**La-related protein 1 (Larp1) in Mus musculus (entries 1 to 255 of 510)**

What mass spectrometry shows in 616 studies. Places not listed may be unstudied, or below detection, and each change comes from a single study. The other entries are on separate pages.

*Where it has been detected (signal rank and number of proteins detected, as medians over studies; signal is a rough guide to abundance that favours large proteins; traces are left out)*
- mini-oocytes	#120 of 6000 (1 study)
- full-grown oocytes	#120 of 4200 (1 study)
- B16-F10 cells	#200 of 7400 (1 study)
- lymph node T cells	#250 of 7000 (1 study)
- NSC-34 cells	#280 of 6300 (1 study)
- ML-1 cells	#340 of 7000 (1 study)
- Neuro-2a cells	#380 of 6900 (3 studies, 140 to 580)
- KP-1 cells	#300 of 3600 (1 study)
- E0771 cells	#400 of 6000 (1 study)
- MH22a cells	#440 of 6300 (1 study)
- bone marrow inflammatory monocytes	#450 of 6700 (1 study)
- reticulocytes	#250 of 2000 (1 study)
- pancreas	#290 of 2700 (5 studies, 66 to 430)
- cytotoxic T cells	#460 of 6600 (5 studies, 420 to 500)
- N9 microglia	#480 of 6300 (1 study)
- CD8+ T cells	#520 of 6500 (15 studies, middle half 410 to 1100)
- induced regulatory T cells	#400 of 3800 (1 study)
- blood progenitor cells	#590 of 8300 (1 study)
- Th2 cells	#560 of 7200 (2 studies, 490 to 620)
- activated CD4+ T cells	#460 of 4600 (2 studies, 440 to 470)
- KPK cells	#410 of 3700 (1 study)
- LLC cells	#500 of 5500 (1 study)
- activated B cells	#610 of 7800 (2 studies, 510 to 710)
- round spermatids	#550 of 6100 (2 studies, 340 to 760)
- neuroblastoma tumor	#640 of 8200 (2 studies, 390 to 890)
- B16 cells	#550 of 5600 (1 study)
- embryo head	#660 of 7400 (1 study)
- gastruloids	#570 of 5000 (1 study)
- preCFU-E bone marrow progenitors	#540 of 4400 (1 study)
- pluripotent stem cells	#700 of 7000 (1 study)
- T cells	#690 of 6100 (3 studies, 690 to 2200)
- fibroblasts	#700 of 6400 (2 studies, 520 to 890)
- CGR8 cells	#690 of 6000 (1 study)
- embryo	#680 of 5700 (1 study)
- hepatocellular carcinoma tumor	#300 of 1100 (1 study)
- Ba/F3 cells	#650 of 4900 (3 studies, 620 to 740)
- lung adenocarcinoma cells	#700 of 5500 (1 study)
- Th17 cells	#670 of 4600 (2 studies, 630 to 700)
- spermatogonia	#780 of 5900 (2 studies, 660 to 910)
- T-cell blasts	#650 of 4100 (1 study)
- LM3 cells	#780 of 5800 (1 study)
- cancer-associated fibroblasts	#770 of 5500 (1 study)
- colon epithelial cells	#790 of 5800 (4 studies, 450 to 2000)
- colon epithelium (Mus musculus with Citrobacter rodentium)	#860 of 6300 (1 study)
- embryonic stem cells	#770 of 5000 (25 studies, middle half 630 to 890)
- NIH-3T3 cells	#770 of 4900 (7 studies, 640 to 1500)
- head	#840 of 5800 (1 study)
- preMegE bone marrow progenitors	#720 of 4200 (1 study)
- MEF cells	#810 of 5100 (1 study)
- posterior presomitic mesoderm	#990 of 7400 (1 study)
- bone marrow monocytes	#740 of 4100 (1 study)
- AML cells	#870 of 5600 (1 study)
- pre-B cells	#650 of 3100 (1 study)
- lineage-negative bone marrow cells	#760 of 4000 (1 study)
- cortical astrocytes	#980 of 6500 (1 study)
- somites	#1100 of 7500 (1 study)
- RAW264.7 cells	#860 of 4900 (5 studies, 600 to 1000)
- pancreatic cancer cells	#1000 of 7100 (1 study)
- muscle satellite cells	#640 of 2700 (1 study)
- lung tumor-derived cells	#530 of 1800 (1 study)
- IMG microglial cells	#1100 of 7700 (2 studies, 1000 to 1200)
- anterior presomitic mesoderm	#1100 of 7500 (1 study)
- Paneth cells (Mus musculus with Salmonella enterica)	#870 of 4600 (1 study)
- activated splenocytes	#920 of 5000 (1 study)
- pancreatic epithelial cells	#960 of 5400 (1 study)
- Paneth cells	#890 of 4600 (1 study)
- CLU177 cells	#850 of 4100 (1 study)
- BV-2 cells	#1000 of 6000 (5 studies, 650 to 1900)
- NCU10K cells	#800 of 3600 (1 study)
- tenocytes	#1100 of 6200 (1 study)
- hepatoma cells	#1200 of 8600 (1 study)
- leukemia stem cells	#1000 of 6100 (2 studies, 1000 to 1100)
- MutuDC cells	#1100 of 6400 (1 study)
- podocytes	#1200 of 7400 (1 study)
- osteoclasts	#820 of 3400 (1 study)
- naive CD8+ T cells	#980 of 4700 (2 studies, 830 to 1100)
- cortical neurons (Mus musculus with West Nile virus)	#1000 of 4800 (1 study)
- lung fibroblasts	#1200 of 7100 (1 study)
- diaphragm	#1200 of 6100 (1 study)
- immortalized bone marrow-derived macrophages	#980 of 4400 (5 studies, 700 to 1100)
- mast cells	#1200 of 6600 (1 study)
- immortalized macrophages	#880 of 3400 (2 studies, 780 to 980)
- Hoxb8-FL cells	#780 of 2600 (1 study)
- C2C12 cells	#1200 of 6100 (2 studies, 1100 to 1300)
- skin fibroblasts	#1100 of 5400 (1 study)
- thalamus	#1500 of 8800 (1 study)
- testis	#1200 of 5500 (8 studies, middle half 870 to 1500)
- pancreatic islets	#1200 of 5900 (5 studies, 1100 to 1500)
- neocortex	#1100 of 5100 (1 study)
- muscle-tendon junction	#920 of 3400 (1 study)
- activated T cells	#750 of 2300 (1 study)
- natural killer cells	#1100 of 4600 (1 study)
- intestinal organoids	#1100 of 4600 (3 studies, 1000 to 1100)
- neural progenitor cells	#1100 of 4600 (2 studies, 870 to 1300)
- bEnd.3 cells	#1200 of 5300 (2 studies, 1000 to 1400)
- spleen	#1300 of 6600 (11 studies, middle half 1200 to 1600)
- Hoxb8 progenitor cells	#1100 of 4800 (1 study)
- femur	#1300 of 6200 (1 study)
- thymus	#1500 of 7800 (3 studies, 870 to 1600)
- embryonic fibroblasts	#1200 of 4800 (26 studies, middle half 790 to 1700)
- CD4+ T cells	#1400 of 6600 (8 studies, middle half 1200 to 1600)
- pericytes	#1200 of 5000 (1 study)
- ileum	#1400 of 6100 (1 study)
- ovary	#1500 of 6900 (2 studies, 960 to 2000)
- RAW264.7 cells (Mus musculus with Streptococcus suis)	#940 of 2800 (1 study)
- spinal cord neural stem cells	#1300 of 5400 (1 study)
- MPC3 cells	#890 of 2500 (1 study)
- Pfa1 cells	#1100 of 4100 (1 study)
- primary hepatocytes	#1200 of 4900 (2 studies, 1100 to 1400)
- hematopoietic progenitor cells	#1400 of 6600 (1 study)
- cultured hippocampal neurons	#1200 of 4400 (1 study)
- retinal progenitor cells	#1200 of 4700 (1 study)
- J774A.1 cells	#1400 of 5900 (1 study)
- MIN6 cells	#1400 of 5600 (2 studies, 800 to 1900)
- kidney medullary cells	#1200 of 4200 (1 study)
- aorta	#1300 of 4800 (1 study)
- primary myoblasts	#1300 of 5000 (2 studies, 1200 to 1400)
- AML12 cells	#1200 of 4100 (3 studies, 1100 to 1400)
- glomeruli	#1800 of 9700 (1 study)
- intestinal crypts	#1100 of 3800 (2 studies, 970 to 1300)
- large intestine	#1600 of 7300 (1 study)
- spermatocytes	#1600 of 7000 (1 study)
- dorsal root ganglion	#1700 of 7900 (3 studies, 560 to 1900)
- pelvis	#1500 of 6100 (1 study)
- intestine	#1700 of 7600 (3 studies, 1600 to 2400)
- forearm bone	#1600 of 6400 (1 study)
- Hepa 1-6 cells	#1500 of 6100 (2 studies, 310 to 2800)
- cecal submucosal edema	#890 of 2100 (1 study)
- lens	#1100 of 3100 (2 studies, 880 to 1300)
- midbrain	#1400 of 5100 (1 study)
- cardiac outflow tract	#1600 of 6200 (1 study)
- bone marrow pro/pre-B cells	#1300 of 4200 (1 study)
- neural stem cells	#1300 of 4000 (3 studies, 910 to 2300)
- paw skin	#1700 of 6900 (2 studies, 1400 to 2000)
- colon (Mus musculus with Citrobacter rodentium)	#1400 of 4700 (1 study)
- proximal colon	#1600 of 5900 (1 study)
- distal colon	#1600 of 6000 (1 study)
- stomach	#1800 of 7700 (3 studies, 1600 to 2200)
- cardiac endothelial cells	#980 of 2100 (1 study)
- C2C12 myoblasts	#880 of 1700 (1 study)
- bone marrow	#1400 of 4400 (4 studies, 180 to 1800)
- muscle stem cells	#1600 of 5900 (2 studies, 1100 to 2200)
- hippocampal neurons	#1800 of 7300 (2 studies, 1800 to 1900)
- small cell lung cancer cells	#1600 of 5700 (1 study)
- LSK hematopoietic stem and progenitor cells	#840 of 1500 (1 study)
- hepatocytes	#1400 of 3900 (5 studies, 1000 to 2400)
- tendon	#1300 of 3600 (1 study)
- prefrontal cortex	#1600 of 5600 (4 studies, 1300 to 1900)
- liver	#1600 of 5100 (74 studies, middle half 1200 to 1900)
- spleen B cells	#1700 of 5900 (2 studies, 1500 to 1900)
- blastocyst	#1500 of 4400 (3 studies, 1100 to 2200)
- bone marrow-derived macrophages	#1700 of 5600 (10 studies, middle half 930 to 2200)
- Pfa1 embryonic fibroblasts	#980 of 1900 (1 study)
- cortical neurons	#1700 of 5500 (7 studies, 480 to 2500)
- lung tumor	#1600 of 5000 (2 studies, 1200 to 2000)
- heart left ventricle	#1500 of 4600 (4 studies, 850 to 2600)
- B cells	#1800 of 6000 (3 studies, 190 to 2000)
- TtT/GF cells	#1000 of 2000 (1 study)
- iKras PDAC cells	#1600 of 5100 (1 study)
- calvarial osteoblasts	#1600 of 4800 (1 study)
- mammary tumor cells	#1200 of 2800 (2 studies, 700 to 1700)
- colon	#1800 of 6100 (6 studies, 620 to 2300)
- primary neurons	#2200 of 9200 (1 study)
- macrophages	#1700 of 5500 (2 studies, 1400 to 2000)
- BMA3.1A7 cells	#1700 of 5500 (1 study)
- spinal cord stem cell cultures	#1700 of 4900 (1 study)
- gastric epithelial cells	#1600 of 4400 (1 study)
- dentate gyrus	#1700 of 4700 (1 study)
- peritoneal exudate cells	#1700 of 4700 (1 study)
- back skin	#1500 of 3600 (1 study)
- colon crypt stem cells	#980 of 1600 (1 study)
- small intestine epithelium	#1600 of 4200 (2 studies, 1400 to 1800)
- spinal cord macrophages	#2300 of 8400 (1 study)
- bone marrow neutrophils	#1600 of 4000 (3 studies, 1500 to 1900)
- cerebral cortex	#2000 of 6300 (11 studies, middle half 1600 to 2500)
- submandibular gland	#1500 of 3900 (1 study)
- skeletal muscle	#1500 of 3700 (10 studies, middle half 1100 to 2000)
- RIL-175 cells	#1100 of 1900 (1 study)
- gonadal adipose tissue	#2000 of 6400 (1 study)
- calvaria	#1700 of 4600 (1 study)
- olfactory bulb	#1900 of 5200 (2 studies, 1200 to 2500)
- hypothalamus	#2000 of 6200 (6 studies, 1100 to 3800)
- mIMCD-3 cells	#1900 of 5100 (2 studies, 1100 to 2600)
- CT26 cells	#1200 of 2100 (1 study)
- quadriceps muscle	#1700 of 4200 (2 studies, 1300 to 2100)
- cecum	#1700 of 4200 (1 study)
- small intestine	#2100 of 6000 (2 studies, 1000 to 3100)
- colon absorptive progenitor cells	#1100 of 1600 (1 study)
- peritoneal mast cells	#1800 of 4700 (1 study)
- brain	#2100 of 5800 (34 studies, middle half 1500 to 2400)
- liver sinusoidal endothelial cells	#2200 of 6500 (1 study)
- lens fiber cells	#1300 of 2400 (1 study)
- cultured microglia	#2300 of 7000 (1 study)
- fetal liver HSPCs	#1700 of 3800 (1 study)
- C2C12 myotubes	#1700 of 3800 (3 studies, 1200 to 2300)
- astrocytes	#2300 of 6800 (2 studies, 330 to 4300)
- sublingual gland	#1800 of 3900 (1 study)
- jejunum	#2100 of 5400 (3 studies, 1500 to 2700)
- Hoxb8-derived macrophages	#1900 of 4300 (1 study)
- forebrain excitatory neurons	#2000 of 4700 (1 study)
- neural retina	#2300 of 6200 (2 studies, 2100 to 2500)
- hippocampus	#2000 of 4900 (26 studies, middle half 1600 to 2500)
- ventral tegmental area	#1700 of 3200 (1 study)
- forebrain	#2500 of 7600 (1 study)
- preosteoclasts	#2200 of 5600 (1 study)
- 3T3-L1 adipocytes	#1600 of 3000 (1 study)
- lung	#2400 of 6300 (15 studies, middle half 2000 to 2900)
- cerebellum	#2400 of 6300 (6 studies, 1900 to 3100)
- pancreatic cancer organoids	#2200 of 5100 (1 study)
- bone marrow-derived dendritic cells	#1700 of 3200 (1 study)
- inhibitory forebrain neurons	#1900 of 3800 (1 study)
- cortical thymic epithelial cells	#1700 of 2900 (1 study)
- nucleus accumbens	#2200 of 5400 (1 study)
- gonadal white adipocytes	#2700 of 7600 (1 study)
- forepaw	#1800 of 3500 (1 study)
- mixed forebrain culture	#1800 of 3300 (1 study)
- oocytes	#2100 of 4700 (2 studies, 1300 to 3000)
- subcutaneous adipose tissue	#2900 of 8700 (1 study)
- striatum	#2300 of 5700 (7 studies, 1200 to 4000)
- sciatic nerve	#2300 of 5500 (6 studies, 410 to 2900)
- visceral adipose tissue	#2900 of 8700 (1 study)
- embryonic cerebral cortex	#2500 of 6200 (2 studies, 2300 to 2700)
- nucleus pulposus	#2100 of 4300 (1 study)
- cortical GFP-negative cells	#2200 of 4700 (1 study)
- intestinal epithelial cells	#2800 of 7300 (1 study)
- retina	#2200 of 4800 (7 studies, 1900 to 3300)
- Purkinje cells	#1700 of 2600 (1 study)
- microglia	#2500 of 6000 (7 studies, 390 to 4000)
- frontal cortex	#2400 of 5400 (2 studies, 2300 to 2500)
- hippocampal CA pyramidal cell layer	#2000 of 3800 (1 study)
- peritoneal macrophages	#2700 of 6800 (1 study)
- brainstem	#2400 of 5000 (2 studies, 2100 to 2600)
- naive CD4+ T cells	#2100 of 3800 (3 studies, 1400 to 2400)
- gastrocnemius muscle	#2100 of 3800 (4 studies, 1100 to 2600)
- MII oocytes	#2500 of 5200 (2 studies, 2100 to 2800)
- spleen T cells	#2000 of 3300 (1 study)
- liver endothelial cells	#2200 of 4100 (1 study)
- tibialis anterior muscle	#1700 of 2500 (2 studies, 1400 to 2100)
- alveolar type 2 cells	#2100 of 3700 (1 study)
- spinal cord	#2000 of 3400 (4 studies, 1700 to 2900)
- heart	#2200 of 4200 (15 studies, middle half 1400 to 2500)
- muscle	#2100 of 3500 (2 studies, 1900 to 2200)
- subcutaneous white adipose tissue	#2900 of 7100 (2 studies, 2200 to 3700)
- soleus muscle	#2400 of 4900 (4 studies, 2000 to 3000)
- marginal zone B cells	#2500 of 4900 (1 study)
- splenic marginal zone B cells	#2500 of 4900 (1 study)
- γδT17 cells	#2800 of 6100 (1 study)
- granulosa cells	#2000 of 3200 (1 study)
- late 1-cell embryo	#2600 of 5200 (2 studies, 1600 to 3500)
- alveolar macrophages	#2300 of 4000 (1 study)
- left atrium	#2700 of 5300 (2 studies, 2400 to 2900)
- kidney glomerulus	#3500 of 8800 (1 study)
- right ventricle	#2600 of 4900 (3 studies, 2600 to 2800)
- brown adipose tissue	#2900 of 6000 (4 studies, 1500 to 3300)
- left ventricle	#2700 of 4900 (4 studies, 2400 to 2800)